## TG 16:0_40:4

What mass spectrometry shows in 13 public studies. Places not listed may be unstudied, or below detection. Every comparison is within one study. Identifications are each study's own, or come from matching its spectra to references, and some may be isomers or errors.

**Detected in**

blood plasma (Homo sapiens)  3 studies
liver (Mus musculus)  2 studies
blood serum (Homo sapiens)  1 study
umbilical cord blood plasma (Homo sapiens)  1 study
MCF-7 cells (Homo sapiens)  1 study
T-47D cells (Homo sapiens)  1 study
A549 cells (Homo sapiens)  1 study
T3M4 cells (Homo sapiens)  1 study
bone marrow-derived macrophages (Mus musculus)  1 study
liver tumor (Mus musculus)  1 study
white adipose tissue (Myotis lucifugus)  1 study

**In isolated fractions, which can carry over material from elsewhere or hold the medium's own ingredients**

SH-SY5Y cells, endolysosomes (Homo sapiens)  1 study

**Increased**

acetylated LDL preload vs untreated, in bone marrow-derived macrophages from male C57BL/6J mice: 15-fold (n=4)
TLR3 ligand (48 h) vs untreated, in bone marrow-derived macrophages from male C57BL/6J mice: 26-fold (n=4)
TLR4 ligand (48 h) vs untreated, in bone marrow-derived macrophages from male C57BL/6J mice: 29-fold (n=4)
TLR3 ligand (48 h) vs no ligand, both preloaded with acetylated LDL, in bone marrow-derived macrophages from male C57BL/6J mice: 3.8-fold (n=4); this study has 2 more such comparisons
TLR3 ligand (24 h) vs untreated, in bone marrow-derived macrophages differentiated in culture from C57BL/6J mice: 7.6-fold (n=4)
TLR4 ligand (24 h) vs untreated, in bone marrow-derived macrophages differentiated in culture from C57BL/6J mice: 4.9-fold (n=4)
TLR3 ligand (48 h) vs untreated, in bone marrow-derived macrophages differentiated in culture from C57BL/6J mice: 30-fold (n=4)
TLR4 ligand (48 h) vs untreated, in bone marrow-derived macrophages differentiated in culture from C57BL/6J mice: 15-fold (n=4)
TLR7 ligand (48 h) vs untreated, in bone marrow-derived macrophages differentiated in culture from C57BL/6J mice: 2.7-fold (n=4)
TLR3 ligand (48 h) vs untreated, in bone marrow-derived macrophages from C57BL/6J mice: 46-fold (n=4)
TLR4 ligand (48 h) vs untreated, in bone marrow-derived macrophages from C57BL/6J mice: 16-fold (n=4)
TLR7 ligand (48 h) vs untreated, in bone marrow-derived macrophages from C57BL/6J mice: 7.7-fold (n=4)
TLR9 ligand (48 h) vs untreated, in bone marrow-derived macrophages from C57BL/6J mice: 2.6-fold (n=4)
TLR4 ligand (48 h) vs untreated, in MyD88 knockout, in bone marrow-derived macrophages from C57BL/6J mice: 3.9-fold (n=4)
interferon-gamma vs untreated, in bone marrow-derived macrophages from C57BL/6J mice, wild-type: 2.3-fold (n=4)
TLR3 ligand vs untreated, in bone marrow-derived macrophages from C57BL/6J mice, wild-type: 21-fold (n=4)
TLR4 ligand vs untreated, in bone marrow-derived macrophages from C57BL/6J mice, wild-type: 6.5-fold (n=4)
TLR4 ligand plus interferon-gamma vs untreated, in bone marrow-derived macrophages from C57BL/6J mice, wild-type: 18-fold (n=4); this study has 2 more such comparisons
high fat diet vs control diet, both PBS injected, in liver of adult male C57BL/6N mice: 14-fold (n=4)
chronic 10% CCl4 vs olive oil control, in liver of adult male mice: 1.7-fold (n=6)
giredestrant (7 days) vs DMSO, in human MCF-7 breast cancer cells: 1.9-fold (n=4)
giredestrant (1 nM, 7 days) vs DMSO, in human MCF-7 breast cancer cells: 1.9-fold (n=4)
palbociclib (200 nM, 7 days) vs DMSO, in human MCF-7 breast cancer cells: 2.2-fold (n=4)
giredestrant plus palbociclib (7 days) vs DMSO, in human MCF-7 breast cancer cells: 6.3-fold (n=4)

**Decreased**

TLR2 ligand (48 h) vs untreated, in bone marrow-derived macrophages from male C57BL/6J mice: 1.8-fold (n=4)
TLR9 ligand (48 h) vs untreated, in bone marrow-derived macrophages from male C57BL/6J mice: 2-fold (n=4)